Title: Mouse RAW 264.7 macrophage proteins captured by 5'-triphosphate versus 5'-hydroxyl double-stranded RNA

Lysates of the mouse macrophage line RAW 264.7 were incubated with bead-bound double-stranded RNA carrying either a 5' triphosphate or a 5' hydroxyl end, and the bound proteins were identified by mass spectrometry. A 5' triphosphate marks many viral RNAs and is recognised by innate immune sensors such as RIG-I and IFIT proteins, while the hydroxyl-ended RNA serves as the matched control.

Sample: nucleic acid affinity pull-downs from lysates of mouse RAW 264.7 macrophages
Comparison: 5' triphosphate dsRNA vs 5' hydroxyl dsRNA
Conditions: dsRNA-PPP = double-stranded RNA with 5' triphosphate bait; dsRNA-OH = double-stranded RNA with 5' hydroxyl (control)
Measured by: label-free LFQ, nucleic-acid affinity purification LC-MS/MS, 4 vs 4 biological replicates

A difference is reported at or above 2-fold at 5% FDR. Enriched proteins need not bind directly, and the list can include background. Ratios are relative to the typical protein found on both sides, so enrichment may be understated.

Of 256 proteins compared, 37 were enriched.

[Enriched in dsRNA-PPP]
Pre-mRNA cleavage complex 2 protein Pcf11 (Pcf11): 7400×, q=1e-09; 5'-3' exoribonuclease 2 (Xrn2): 170×, q=3e-06; Activated RNA polymerase II transcriptional coactivator p15 (Sub1): 150×, q=3e-05; Heterogeneous nuclear ribonucleoprotein A/B (Hnrnpab): 140×, q=8e-06; CDKN2AIP N-terminal-like protein (Cdkn2aipnl): 100×, q=0.0004; Protein argonaute-2 (Ago2): 22×, q=5e-05; Lupus La protein homolog (Ssb): 19×, q=2e-06; RNA-binding motif, single-stranded-interacting protein 1 (Rbms1): 10×, q=0.006; Aprataxin (Aptx): 9.6×, q=0.0002; Antiviral innate immune response receptor RIG-I (Rigi): 8.2×, q=2e-06; 5'-3' exoribonuclease 1 (Xrn1): 7.3×, q=3e-05; U6 snRNA-associated Sm-like protein LSm4 (Lsm4): 6.9×, q=0.001; Protein PAT1 homolog 1 (Patl1): 6.6×, q=2e-06; Putative helicase MOV-10 (Mov10): 5.9×, q=0.003; U6 snRNA-associated Sm-like protein LSm3 (Lsm3): 4.8×, q=0.03; U6 snRNA-associated Sm-like protein LSm2 (Lsm2): 4.7×, q=0.002; Phosphorylated adapter RNA export protein (Phax): 2.3×, q=0.004; Target of EGR1 protein 1 (Toe1): 2.2×, q=0.004; Protein arginine N-methyltransferase 1 (Prmt1): 2.1×, q=0.002.

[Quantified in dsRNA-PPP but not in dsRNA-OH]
tRNA-splicing endonuclease subunit Sen54 (Tsen54): 4/4 replicates; Polyribonucleotide 5'-hydroxyl-kinase Clp1 (Clp1): 4/4 replicates; Antiviral innate immune response effector IFIT1 (Ifit1): 4/4 replicates; tRNA-splicing endonuclease subunit Sen34 (Tsen34): 4/4 replicates; Heterogeneous nuclear ribonucleoprotein D0 (Hnrnpd): 4/4 replicates; CDKN2A-interacting protein (Cdkn2aip): 4/4 replicates; tRNA-splicing endonuclease subunit Sen15 (Tsen15): 4/4 replicates; Kinesin-like protein KIF2A (Kif2a): 4/4 replicates; Kinesin-like protein KIF2C (Kif2c): 4/4 replicates; Peroxisomal ATPase PEX1 (Pex1): 4/4 replicates; KH domain-containing RNA-binding protein QKI (Qki): 4/4 replicates; Cancer-related nucleoside-triphosphatase homolog (Ntpcr): 4/4 replicates; Probable ATP-dependent RNA helicase DDX46 (Ddx46): 4/4 replicates; Interferon induced protein with tetratricopeptide repeats 1B like 2 (Ifit1bl2): 4/4 replicates; DAZ-associated protein 1 (Dazap1): 4/4 replicates; ATP synthase peripheral stalk subunit OSCP, mitochondrial (Atp5po): 4/4 replicates; U6 snRNA-associated Sm-like protein LSm6 (Lsm6): 4/4 replicates; RNA-binding motif, single-stranded-interacting protein 2 (Rbms2): 4/4 replicates.

The known triphosphate-RNA sensors are enriched: RIG-I is 8.2-fold higher and IFIT1 was detected only with the triphosphate bait. RNA decay factors that act on RNA 5' ends (Xrn1, Xrn2, Patl1 and LSm proteins) also bind preferentially, as do the tRNA-splicing endonuclease subunits Tsen15, Tsen34 and Tsen54 together with the RNA kinase Clp1. These are affinity enrichments and do not reflect cellular abundance.